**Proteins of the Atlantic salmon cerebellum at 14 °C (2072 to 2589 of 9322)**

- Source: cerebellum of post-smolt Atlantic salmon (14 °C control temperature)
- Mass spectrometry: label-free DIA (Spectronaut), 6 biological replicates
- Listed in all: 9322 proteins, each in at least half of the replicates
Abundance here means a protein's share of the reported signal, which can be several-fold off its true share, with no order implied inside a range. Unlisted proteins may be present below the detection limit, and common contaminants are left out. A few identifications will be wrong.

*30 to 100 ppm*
- aaas Aladin
- acl6b Actin-like protein 6B isoform X1
- acsl1 Long-chain-fatty-acid--CoA ligase
- AIBP Apolipoprotein A-I-binding protein
- ak5 Adenylate kinase isoenzyme 5
- anx11 Annexin
- AP1M1 AP-1 complex subunit mu-1
- arfp1 Arfaptin-1 isoform X1
- ARHL2 ADP-ribose glycohydrolase ARH3
- arvcf Armadillo repeat protein deleted in velo-cardio-facial syndrome isoform X1
- asl Argininosuccinate lyase
- ASSY Argininosuccinate synthase
- ATG7 Ubiquitin-like modifier-activating enzyme ATG7
- atp5s ATP synthase subunit s, mitochondrial isoform X2
- BCCIP Protein BCCIP homolog
- BMCC1 BNIP2 motif-containing molecule at the C-terminal region 1
- BT3L4 Transcription factor BTF3
- ca5a Carbonic anhydrase
- CACB2 Voltage-dependent L-type calcium channel subunit beta-2
- capns1 Calpain small subunit 1
- CATD Cathepsin D
- CB032 CB1 cannabinoid receptor-interacting protein 1
- cbln2 Cerebellin-2
- cbx1 Chromobox protein homolog 1 isoform X1
- CDC37 Hsp90 co-chaperone Cdc37
- cf115 Costars family protein ABRACL
- CGL Cystathionine gamma-lyase
- CHCH2 Coiled-coil-helix-coiled-coil-helix domain-containing protein 2
- chdh Choline dehydrogenase
- Chmp2a Charged multivesicular body protein 2a
- CK054 Ester hydrolase C11orf54 homolog
- clybl Citrate lyase subunit beta-like protein, mitochondrial
- CNDP1 Beta-Ala-His dipeptidase
- CNN1 Calponin
- cnot2 CCR4-NOT transcription complex subunit 2 isoform X1
- CNPY2 Canopy homolog 2
- cops5 COP9 constitutive photomorphogenic homolog subunit 5
- COPZ1 Coatomer subunit zeta
- coq5 2-methoxy-6-polyprenyl-1,4-benzoquinol methylase, mitochondrial
- coq6 Ubiquinone biosynthesis monooxygenase COQ6, mitochondrial
- coro1c Coronin
- cox4i1 Cytochrome c oxidase subunit 4
- CPNS1 Calpain small subunit 1
- CSK22 Casein kinase II subunit alpha
- csn4 COP9 signalosome complex subunit 4
- CTL2 Choline transporter-like protein
- CTNB1 Catenin beta-1
- ctnna1 Catenin alpha-1
- ctnna2 Catenin alpha-2 isoform X1
- CXA1 Gap junction protein
- CYBP Calcyclin-binding protein
- dcps m7GpppX diphosphatase
- DDAH2 dimethylargininase
- ddx3x RNA helicase
- ddx6 RNA helicase
- DHCA carbonyl reductase (NADPH)
- DHPR Dihydropteridine reductase
- dnajb4 DnaJ homolog subfamily B member 4 isoform X1
- dnajc6 Tyrosine-protein phosphatase auxilin isoform X1
- dr1 Protein Dr1
- dynlrb2 Dynein light chain roadblock
- EI2BG Translation initiation factor eIF-2B subunit gamma
- ERH Enhancer of rudimentary homolog
- faf2 FAS-associated factor 2
- fam65a Protein FAM65A isoform X2
- fam98b Protein FAM98B
- fdxr NADPH:adrenodoxin oxidoreductase, mitochondrial
- foxred1 FAD-dependent oxidoreductase domain-containing protein 1 isoform X1
- fto Alpha-ketoglutarate-dependent dioxygenase FTO
- fus RNA-binding protein FUS isoform X1
- gdi2 Rab GDP dissociation inhibitor
- GFPT1 glutamine--fructose-6-phosphate transaminase (isomerizing)
- ggt7 Glutathione hydrolase
- GRB2 Growth factor receptor-bound protein 2
- gsr Glutathione reductase
- gtr3 Solute carrier family 2, facilitated glucose transporter member 3 isoform X2
- H1 Histone H1
- H1B Heterochromatin protein 1-binding protein 3-like
- HDD1A Haloacid dehalogenase-like hydrolase domain-containing protein 1A
- hdhd3 Haloacid dehalogenase-like hydrolase domain-containing protein 3
- hexdc beta-N-acetylhexosaminidase
- hpca Neuron-specific calcium-binding protein hippocalcin
- hrsp12 2-iminobutanoate/2-iminopropanoate deaminase
- IF5A1 Eukaryotic translation initiation factor 5A
- ilf3 Interleukin enhancer-binding factor 3 homolog isoform X2
- IR3IP Immediate early response 3-interacting protein 1
- KBL 2-amino-3-ketobutyrate coenzyme A ligase, mitochondrial
- kif1a Kinesin-like protein KIF1A isoform X1
- LAP2 Lamina-associated polypeptide 2 isoform beta
- LASP1 LIM and SH3 domain protein 1
- lkha4 Leukotriene A(4) hydrolase
- LNPB Endoplasmic reticulum junction formation protein lunapark
- LOC100136447 C type lectin receptor B
- LOC100136508 Ubiquitin-conjugating enzyme E2 variant 1
- LOC100194664 Vps20-associated 1 like 1
- LOC100194709 Plectin isoform X1
- LOC100195817 dTMP kinase
- LOC100286423 FACT complex subunit SSRP1
- LOC100286499 Intersectin-1 isoform X1
- LOC100380652 Peptidase inhibitor 16
- LOC100380665 Talin-1 isoform X1
- LOC100380857 Protein-arginine deiminase
- LOC106560550 Complement factor H-like
- LOC106560764 Diacylglycerol kinase
- LOC106561350 CCR4-NOT transcription complex subunit 1-like isoform X1
- LOC106561367 NADH dehydrogenase [ubiquinone] 1 alpha subcomplex subunit 9, mitochondrial-like
- LOC106561548 Cortactin-binding protein 2-like isoform X1
- LOC106561613 Transmembrane protein 263-like
- LOC106561696 Potassium voltage-gated channel subfamily D member 2-like
- LOC106561878 Bifunctional glutamate/proline--tRNA ligase-like isoform X1
- LOC106561907 Src substrate cortactin-like isoform X1
- LOC106561958 Prothrombin
- LOC106561980 Dynein light intermediate chain
- LOC106562044 MTSS1-like protein isoform X1
- LOC106562262 Methenyltetrahydrofolate synthase domain-containing protein
- LOC106562358 Heterogeneous nuclear ribonucleoprotein D-like
- LOC106562493 Microtubule-associated protein 1A-like
- LOC106562517 Tumor suppressor p53-binding protein 1-like isoform X1
- LOC106562593 Aldehyde dehydrogenase family 1 member A3-like
- LOC106562928 Transitional endoplasmic reticulum ATPase
- LOC106562963 Formin-binding protein 1-like isoform X1
- LOC106563043 Secretory carrier-associated membrane protein
- LOC106563177 Kv channel-interacting protein 1-like isoform X1
- LOC106563216 Stomatin-like protein 2, mitochondrial
- LOC106563227 WD repeat-containing protein 5
- LOC106563307 Delta-aminolevulinic acid dehydratase
- LOC106563851 Sister chromatid cohesion protein PDS5 homolog B-like
- LOC106563865 NAD kinase 2, mitochondrial
- LOC106563906 Cell adhesion molecule 2-like
- LOC106563907 Microtubule-associated tumor suppressor candidate 2 homolog
- LOC106563933 1,4-alpha-glucan-branching enzyme-like
- LOC106563942 Phosphatidylinositol transfer protein alpha isoform-like
- LOC106564260 cAMP-dependent protein kinase
- LOC106564335 4-hydroxy-2-oxoglutarate aldolase, mitochondrial-like
- LOC106564481 Ribonuclease
- LOC106564860 Heterogeneous nuclear ribonucleoprotein Q isoform X1
- LOC106564947 Phosphatidylinositol 5-phosphate 4-kinase type-2 beta
- LOC106565094 Contactin-2-like
- LOC106565177 Voltage-dependent calcium channel subunit alpha-2/delta-2-like
- LOC106565191 Glutaredoxin-1
- LOC106565409 Diacylglycerol kinase
- LOC106565436 SAP domain-containing ribonucleoprotein-like isoform X2
- LOC106565568 Sodium-coupled neutral amino acid transporter 3-like isoform X1
- LOC106565634 Nuclear ubiquitous casein and cyclin-dependent kinase substrate 1-like isoform X1
- LOC106565784 Protein NDRG3-like isoform X1
- LOC106566037 Potassium voltage-gated channel subfamily A member 2
- LOC106566059 Glutathione peroxidase
- LOC106566645 Membrane-associated guanylate kinase, WW and PDZ domain-containing protein 1-like isoform X1
- LOC106566785 Inosine-5'-monophosphate dehydrogenase
- LOC106566882 Gamma-aminobutyric acid receptor subunit delta-like isoform X1
- LOC106567029 Structural maintenance of chromosomes protein
- LOC106567088 SAP domain-containing ribonucleoprotein-like isoform X2
- LOC106567143 von Willebrand factor A domain-containing protein 5B1-like
- LOC106567505 Gamma-aminobutyric acid receptor subunit alpha-1-like isoform X1
- LOC106567507 Gamma-aminobutyric acid receptor subunit beta-2 isoform X1
- LOC106567519 Long-chain-fatty-acid--CoA ligase
- LOC106567546 CXADR-like membrane protein isoform X1
- LOC106567578 Adapter molecule crk-like
- LOC106567898 Ribonuclease kappa
- LOC106567917 Non-histone chromosomal protein HMG-14-like
- LOC106568190 Small G protein signaling modulator 1-like isoform X1
- LOC106568702 Sodium/potassium-transporting ATPase subunit beta
- LOC106568723 SH3-containing GRB2-like protein 3-interacting protein 1
- LOC106568741 UAP56-interacting factor
- LOC106569075 Tenascin-R-like isoform X1
- LOC106569207 Solute carrier family 12 member 7-like isoform X1
- LOC106569426 Proteasome subunit beta
- LOC106569633 Secretogranin-2-like
- LOC106569870 Brevican core protein-like isoform X1
- LOC106569891 Protein disulfide-isomerase
- LOC106569895 T-complex protein 1 subunit gamma
- LOC106570084 DnaJ homolog subfamily C member 8-like
- LOC106570087 CUGBP Elav-like family member 3 isoform X1
- LOC106570129 RNA helicase
- LOC106570187 Splicing factor 3B subunit 4-like
- LOC106570207 Protein rapunzel
- LOC106570245 AT-rich interactive domain-containing protein 1A-like isoform X1
- LOC106570467 Protein-serine/threonine kinase
- LOC106570530 MAGUK p55 subfamily member 6-like isoform X1
- LOC106570595 Protein SET-like
- LOC106570672 Syntaxin-12-like
- LOC106571136 Cerebellin-2-like
- LOC106571352 Protein LEG1 homolog
- LOC106571474 non-specific serine/threonine protein kinase
- LOC106571529 Protein enabled homolog
- LOC106571580 ADP-ribosylation factor 6
- LOC106572070 GRIP1-associated protein 1-like isoform X1
- LOC106572089 Minor histocompatibility antigen H13-like isoform X1
- LOC106572208 Nuclease-sensitive element-binding protein 1-like isoform X1
- LOC106572241 Protein RCC2 homolog
- LOC106572255 propionate--CoA ligase
- LOC106572544 C4b-binding protein alpha chain-like isoform X1
- LOC106572845 Transporter
- LOC106573039 5'-nucleotidase domain-containing protein 3-like
- LOC106573384 Hypoxanthine phosphoribosyltransferase
- LOC106573423 DnaJ homolog subfamily A member 2-like
- LOC106573487 Ras-specific guanine nucleotide-releasing factor 1-like
- LOC106573504 Talin-2 isoform X1
- LOC106573603 Protein Dos-like isoform X1
- LOC106573652 Septin
- LOC106573964 Glutamate receptor
- LOC106574046 Myosin-10-like
- LOC106574141 NADH dehydrogenase [ubiquinone] 1 beta subcomplex subunit 5, mitochondrial
- LOC106574304 [tau protein] kinase
- LOC106574758 Kinesin heavy chain isoform 5C-like
- LOC106574979 Dystrophin-like
- LOC106575301 Sodium channel protein
- LOC106575437 Nardilysin-like
- LOC106575485 Polypyrimidine tract-binding protein 1-like isoform X1
- LOC106575548 Prostaglandin F2 receptor negative regulator-like
- LOC106575942 Glyceraldehyde-3-phosphate dehydrogenase
- LOC106576152 10-formyltetrahydrofolate dehydrogenase
- LOC106576190 Splicing factor 45
- LOC106576215 CUGBP Elav-like family member 2 isoform X1
- LOC106576417 Serine/threonine-protein kinase 38-like
- LOC106576795 Insulin-degrading enzyme isoform X1
- LOC106576878 Erlin-1
- LOC106576966 calcium/calmodulin-dependent protein kinase
- LOC106577249 Cell division cycle and apoptosis regulator protein 1-like isoform X1
- LOC106577251 Eukaryotic translation initiation factor 4E-like isoform X1
- LOC106577354 Serine/threonine-protein phosphatase 2A 55 kDa regulatory subunit B
- LOC106578367 Hydroxymethylglutaryl-CoA lyase, mitochondrial
- LOC106578489 Tissue factor
- LOC106579024 Vesicle transport through interaction with t-SNAREs homolog 1A-like isoform X1
- LOC106579122 Protein FAM171A2-like
- LOC106579284 Uncharacterized protein LOC106579284 isoform X1
- LOC106579565 Dipeptidyl aminopeptidase-like protein 6 isoform X1
- LOC106579649 Band 4.1-like protein 3 isoform X1
- LOC106579705 Late secretory pathway protein AVL9 homolog isoform X1
- LOC106579779 Abhydrolase domain-containing protein 16A-like
- LOC106579867 Beta-centractin-like
- LOC106580349 Inositol polyphosphate 5-phosphatase K-like isoform X1
- LOC106580364 CAP-Gly domain-containing linker protein 1-like isoform X1
- LOC106580487 Armadillo repeat protein deleted in velo-cardio-facial syndrome-like
- LOC106580647 Ubiquilin-4-like
- LOC106580821 Transgelin
- LOC106582140 Septin
- LOC106582605 Voltage-dependent calcium channel subunit alpha-2/delta-2-like
- LOC106582757 CaM kinase-like vesicle-associated protein
- LOC106582898 Protein NDRG3-like isoform X1
- LOC106582990 Eukaryotic translation initiation factor 4 gamma 3-like isoform X1
- LOC106583006 Rap1 GTPase-activating protein 1-like isoform X1
- LOC106583219 Proliferation-associated protein 2G4-like
- LOC106583605 Keratin, type II cytoskeletal 8-like
- LOC106583630 aminoacyl-tRNA hydrolase
- LOC106583902 Calcium-transporting ATPase
- LOC106584198 Uncharacterized protein isoform X1
- LOC106584314 Acyl-CoA-binding domain-containing protein 6
- LOC106584339 Retinal Mueller cells isomerohydrolase isoform X1
- LOC106584400 UBX domain-containing protein 6-like
- LOC106584530 AFG3-like protein 1
- LOC106584836 Immunoglobulin superfamily containing leucine-rich repeat protein 2-like
- LOC106585030 Kinesin-like protein
- LOC106585073 Fumarylacetoacetate hydrolase domain-containing protein 2-like isoform X1
- LOC106585266 Inositol polyphosphate 5-phosphatase K-like isoform X1
- LOC106585420 Mitochondrial-processing peptidase subunit alpha-like
- LOC106585457 Prostaglandin E synthase 2
- LOC106585510 Splicing factor 3A subunit 1-like isoform X1
- LOC106586032 Guanine nucleotide-binding protein G(I)/G(S)/G(O) subunit gamma-13-like isoform X1
- LOC106586070 Collagen alpha-3(VI) chain-like
- LOC106586113 Inactive dipeptidyl peptidase 10-like isoform X1
- LOC106586253 Interferon-inducible double-stranded RNA-dependent protein kinase activator A homolog
- LOC106586393 Voltage-dependent L-type calcium channel subunit beta-4-like isoform X1
- LOC106586710 Renin receptor
- LOC106586919 Myc box-dependent-interacting protein 1-like
- LOC106586961 X-ray repair cross-complementing protein 5
- LOC106587288 Cadherin-11-like
- LOC106587349 Ubiquitin carboxyl-terminal hydrolase
- LOC106587369 ER membrane protein complex subunit 8-like
- LOC106587460 Synaptotagmin-9-like
- LOC106587471 Tetraspanin
- LOC106588311 Brevican core protein-like isoform X1
- LOC106588484 palmitoyl-protein hydrolase
- LOC106588509 Double-strand-break repair protein rad21 homolog
- LOC106588577 Type-4 ice-structuring protein-like
- LOC106588749 peptidylprolyl isomerase
- LOC106588750 Biotinidase-like
- LOC106588807 Centrosomal protein of 170 kDa-like isoform X1
- LOC106588873 Insulin-like growth factor 2 mRNA-binding protein 3
- LOC106588899 Uncharacterized protein si:ch211-13c6.2 isoform X1
- LOC106589390 Phosphatidylinositol 3,4,5-trisphosphate 3-phosphatase and dual-specificity protein phosphatase PTEN
- LOC106589392 ATPase family AAA domain-containing protein 1-B
- LOC106589402 Neurexin-1a-like isoform X1
- LOC106589412 Protein transport protein Sec24C-like isoform X1
- LOC106589443 Guanine nucleotide-binding protein subunit alpha-13-like
- LOC106589490 Dual specificity mitogen-activated protein kinase kinase 4-like isoform X1
- LOC106589632 Collagen alpha-1(I) chain-like
- LOC106589656 Ras-related protein Rab-4
- LOC106589933 Calcineurin subunit B type 1-like
- LOC106589952 Prosaposin-like isoform X1
- LOC106590310 Late secretory pathway protein AVL9 homolog isoform X1
- LOC106590488 MICOS complex subunit
- LOC106590652 Polypyrimidine tract-binding protein 2-like isoform X1
- LOC106590752 Nuclear factor 1 X-type-like
- LOC106590866 Protein CutA homolog
- LOC106591177 ubiquitinyl hydrolase 1
- LOC106591986 Ras-related protein Rab-11A
- LOC106592115 Epsin-3-like isoform X1
- LOC106592127 Protein kinase C alpha type-like
- LOC106592521 Electrogenic sodium bicarbonate cotransporter 1-like
- LOC106592873 RNA-binding protein 12B-like
- LOC106593267 Latrophilin-1-like
- LOC106593672 Programmed cell death 6-interacting protein-like
- LOC106593871 Glutaredoxin 3-like
- LOC106594751 asparaginase
- LOC106595674 Ankyrin-2-like
- LOC106596021 non-specific serine/threonine protein kinase
- LOC106596229 Proteasome-associated protein ECM29 homolog
- LOC106596430 Guanine nucleotide-binding protein G(Olf) subunit alpha-like
- LOC106596479 N-acylneuraminate cytidylyltransferase
- LOC106596806 GTP-binding protein Rheb-like
- LOC106597631 Calcium/calmodulin-dependent protein kinase type II subunit delta-like
- LOC106599044 Protein bassoon-like
- LOC106599166 Aspartyl/asparaginyl beta-hydroxylase-like isoform X1
- LOC106599287 Biliverdin reductase A-like
- LOC106599769 Serine/arginine-rich splicing factor 11-like isoform X1
- LOC106599824 Arf-GAP with GTPase, ANK repeat and PH domain-containing protein 3-like isoform X1
- LOC106600038 protein-tyrosine-phosphatase
- LOC106600228 GTP-binding protein REM 2-like
- LOC106600402 Peroxiredoxin-1-like
- LOC106600497 ATP-sensitive inward rectifier potassium channel 10-like isoform X1
- LOC106600539 Gamma-aminobutyric acid receptor subunit beta-1-like isoform X1
- LOC106600571 WD repeat-containing protein 47-like
- LOC106600594 Muscleblind-like protein 1 isoform X1
- LOC106600820 Junction plakoglobin-like isoform X1
- LOC106600884 Sulfurtransferase
- LOC106600924 Syntaxin-binding protein 2-like
- LOC106601057 Glucosidase 2 subunit beta
- LOC106601133 SRC kinase signaling inhibitor 1-like isoform X1
- LOC106601193 UV excision repair protein RAD23
- LOC106601225 RNA helicase
- LOC106601304 GTPase IMAP family member 2-like
- LOC106601502 Growth arrest-specific protein 7-like isoform X1
- LOC106601542 Leucine-rich repeat-containing protein 4B-like
- LOC106601544 ER membrane protein complex subunit 10-like
- LOC106601605 RNA helicase
- LOC106601651 Hydroxyacylglutathione hydrolase isoform X1
- LOC106601663 PDZ domain-containing protein GIPC1-like
- LOC106601728 C-Jun-amino-terminal kinase-interacting protein 4-like
- LOC106601783 Gephyrin-like
- LOC106602028 Cdc42 effector protein 4-like
- LOC106602291 Bifunctional 3'-phosphoadenosine 5'-phosphosulfate synthase 1-like
- LOC106602719 RNA helicase
- LOC106602769 Programmed cell death protein 4
- LOC106603067 MAP7 domain-containing protein 2-like isoform X1
- LOC106603082 Spermine synthase-like
- LOC106603456 Protein-serine/threonine kinase
- LOC106603546 Spectrin beta chain, non-erythrocytic 4-like
- LOC106603561 Non-histone chromosomal protein HMG-14-like
- LOC106603708 DNA-(apurinic or apyrimidinic site) lyase
- LOC106603747 GATS-like protein 2
- LOC106603889 Ubiquitin-like domain-containing CTD phosphatase 1
- LOC106603944 Complement component 1 Q subcomponent-binding protein, mitochondrial
- LOC106603950 14-3-3 protein gamma-1-like
- LOC106604042 Superoxide dismutase
- LOC106604189 Protocadherin Fat 2-like
- LOC106604363 LRRN4 C-terminal-like protein
- LOC106604654 Catenin delta-1-like isoform X1
- LOC106604666 FACT complex subunit SSRP1
- LOC106604924 Lysine-specific demethylase
- LOC106605238 Myelin-associated glycoprotein-like isoform X1
- LOC106605326 Semaphorin-7A-like
- LOC106605337 Tyrosine-protein phosphatase non-receptor type 23-like isoform X1
- LOC106605342 SWI/SNF complex subunit SMARCC1-like isoform X1
- LOC106605423 NAC-alpha domain-containing protein 1-like
- LOC106606243 Rho GTPase-activating protein 44-like
- LOC106606559 TOM1-like protein 2
- LOC106606574 Protein Njmu-R1-like
- LOC106606839 cAMP-dependent protein kinase
- LOC106607149 Cdc42 effector protein 1-like
- LOC106607160 Aconitate hydratase, mitochondrial
- LOC106607474 Neurabin-2-like
- LOC106607511 MAGUK p55 subfamily member 3-like isoform X1
- LOC106607701 Ubiquitin-conjugating enzyme E2 D4-like isoform X1
- LOC106607728 5'-nucleotidase domain-containing protein 1-like isoform X1
- LOC106607754 Protein LEG1 homolog
- LOC106607941 Protein SOGA3-like
- LOC106608062 1-phosphatidylinositol 4,5-bisphosphate phosphodiesterase
- LOC106608082 peptidylprolyl isomerase
- LOC106608160 Acyl-coenzyme A thioesterase 1-like
- LOC106608231 polynucleotide adenylyltransferase
- LOC106608335 SH3 domain-binding glutamic acid-rich-like protein
- LOC106608606 protein-tyrosine-phosphatase
- LOC106608928 Phosphatidylinositol-3,5-bisphosphate 3-phosphatase
- LOC106608940 Carboxylic ester hydrolase
- LOC106608996 Kinesin light chain
- LOC106609034 Wiskott-Aldrich syndrome protein family member
- LOC106609124 Lamina-associated polypeptide 2, isoforms beta/gamma-like isoform X1
- LOC106609131 Transportin-3-like
- LOC106609210 protein-tyrosine-phosphatase
- LOC106609216 Single-stranded DNA-binding protein, mitochondrial-like
- LOC106610486 Protocadherin-10-like
- LOC106610660 Ribosomal protein S6 kinase
- LOC106610815 Serine/arginine repetitive matrix protein 1-like isoform X2
- LOC106611207 Striatin-3-like
- LOC106611231 Protein transport protein SEC23
- LOC106611399 Dynactin subunit 1-like
- LOC106611560 Glutamate receptor
- LOC106611715 Transmembrane protein 35-like
- LOC106611802 Saxitoxin and tetrodotoxin-binding protein 1-like
- LOC106612087 UBX domain-containing protein 1-like
- LOC106612194 Myelin proteolipid protein-like isoform X1
- LOC106612274 neuroblast differentiation-associated protein AHNAK-like
- LOC106612286 Matrin-3-like isoform X1
- LOC106612364 Protein IWS1 homolog isoform X1
- LOC106612439 High mobility group-T protein-like isoform X1
- LOC106612536 Alpha-2-macroglobulin-like
- LOC106612648 ARF GTPase-activating protein GIT1-like isoform X1
- LOC106612653 Rap1 GTPase-activating protein 2-like isoform X1
- LOC106612829 phosphoserine phosphatase
- LOC106612869 Arfaptin-2-like isoform X1
- LOC106612982 Trafficking protein particle complex subunit
- LOC106613004 Microtubule-associated protein 6 homolog isoform X1
- LOC106613017 Isobutyryl-CoA dehydrogenase, mitochondrial-like
- LOC106613551 Cytochrome b-c1 complex subunit 6, mitochondrial-like isoform X1
- LOC106613627 Regulator of nonsense transcripts 1-like isoform X1
- LOC106613649 DAZ-associated protein 1-like isoform X1
- LOC106613675 Myeloid-derived growth factor-like
- LOC106613679 Caytaxin-like isoform X1
- LSM8 U6 snRNA-associated Sm-like protein LSm8
- lzic Protein LZIC isoform X1
- macd1 MACRO domain-containing protein 1 isoform X1
- map2k1 Dual specificity mitogen-activated protein kinase kinase 1
- MECR Trans-2-enoyl-CoA reductase, mitochondrial
- mfap1 Microfibrillar-associated protein 1
- mkk6c MAPK kinase 6c
- MRP MARCKS-related protein
- mthfd1 C-1-tetrahydrofolate synthase, cytoplasmic
- mtx1 Metaxin
- nampt Nicotinamide phosphoribosyltransferase
- NB5R1 NADH-cytochrome b5 reductase
- NDUV2 NADH dehydrogenase [ubiquinone] flavoprotein 2, mitochondrial
- NEC2 Neuroendocrine convertase 2
- NIT2 Nitrilase homolog 2
- nrf1 Nuclear respiratory factor 1 isoform X5
- nt5c2 Cytosolic purine 5'-nucleotidase isoform X1
- nudt2 Bis(5'-nucleosyl)-tetraphosphatase [asymmetrical]
- PA2G4 Proliferation-associated protein 2G4
- PCNP PEST proteolytic signal-containing nuclear protein
- PEA15 Astrocytic phosphoprotein PEA-15
- PFD2 Prefoldin subunit 2
- pfdn5 Prefoldin subunit 5 isoform X1
- pgm2 phosphoglucomutase (alpha-D-glucose-1,6-bisphosphate-dependent)
- PGP Phosphoglycolate phosphatase
- PGTA Geranylgeranyl transferase type-2 subunit alpha
- pi4ka 1-phosphatidylinositol 4-kinase
- PICK1 PRKCA-binding protein
- plekhg1 Pleckstrin homology domain-containing family G member 1 isoform X1
- PLPP Pyridoxal phosphate phosphatase
- plxna1 Plexin-A1 isoform X1
- PP2AA Serine/threonine-protein phosphatase
- ppap2b Lipid phosphate phosphohydrolase 3 isoform X1
- PPM1K Phosphatase 1K, mitochondrial
- ppp2r5b Serine/threonine protein phosphatase 2A regulatory subunit
- PRDX4 Peroxiredoxin-4
- PROSC Pyridoxal phosphate homeostasis protein
- prps1 ribose-phosphate diphosphokinase
- PRS8 26S protease regulatory subunit 8
- PSME2 Proteasome activator complex subunit 2
- PSMG1 Proteasome assembly chaperone 1
- psmg2 Proteasome assembly chaperone 2
- ptpn5 protein-tyrosine-phosphatase
- ptprf protein-tyrosine-phosphatase
- PURA2 Adenylosuccinate synthetase
- RAB10 Ras-related protein Rab-10
- RBBP9 Retinoblastoma-binding protein 9
- rbm12 RNA-binding protein 12
- RCC1 Regulator of chromosome condensation
- RL18 60S ribosomal protein L18
- RL4A 60S ribosomal protein L4-A
- RL5 60S ribosomal protein L5
- rnls Renalase isoform X1
- RO32 Heterogeneous nuclear ribonucleoprotein A3 homolog 2
- roa1 Heterogeneous nuclear ribonucleoprotein A1 isoform X1
- RPB3 DNA-directed RNA polymerase II subunit RPB3
- rpl21 60S ribosomal protein L21
- rpl9 60S ribosomal protein L9
- rps2 40S ribosomal protein S2
- rps20 40S ribosomal protein S20
- rps29 40S ribosomal protein S29
- rps3a Small ribosomal subunit protein eS1
- RS21 40S ribosomal protein S21
- RT31 28S ribosomal protein S31, mitochondrial
- rtf1 RNA polymerase-associated protein RTF1 homolog isoform X1
- RU1C U1 small nuclear ribonucleoprotein C
- RUXF Sm protein F
- SAE2 SUMO-activating enzyme subunit 2
- SC11A Signal peptidase complex catalytic subunit SEC11
- SC61G Protein transport protein Sec61 subunit gamma
- SCO1 Protein SCO1 homolog, mitochondrial-like
- SCPDH Probable saccharopine dehydrogenase
- scrn3 Secernin-3
- sec23b Protein transport protein SEC23
- sf3a1 Splicing factor 3A subunit 1 isoform X3
- SIRT2 NAD-dependent protein deacetylase
- slc1a2 Amino acid transporter
- STA5B Signal transducer and activator of transcription
- syt3 Synaptotagmin-3
- THEM2 Thioesterase superfamily member 2
- thnsl2 Threonine synthase-like 2
- tkfc Triokinase/FMN cyclase
- TM14C Transmembrane protein 14C
- tmem256 Transmembrane protein 256
- tmm49 Transmembrane protein 49 isoform X1
- tmx3 Protein disulfide-isomerase TMX3
- TOM7 Mitochondrial import receptor subunit TOM7 homolog
- tpd52 Tumor protein D52 isoform X1
- tsg101 Tumor susceptibility gene 101 protein
- txndc9 ATP binding protein associated with cell differentiation
- txnl1 Thioredoxin-like 1
- UCHL3 Ubiquitin carboxyl-terminal hydrolase
- uso1 General vesicular transport factor p115
- vac14 Protein VAC14 homolog
- VAPA VAMP (Vesicle-associated membrane protein)-associated protein A isoform X2
- VATD V-type proton ATPase subunit D
- wdr41 WD repeat-containing protein 41 isoform X1
- yars Tyrosine--tRNA ligase
- YQ007 2-oxoglutarate and iron-dependent oxygenase domain-containing protein 3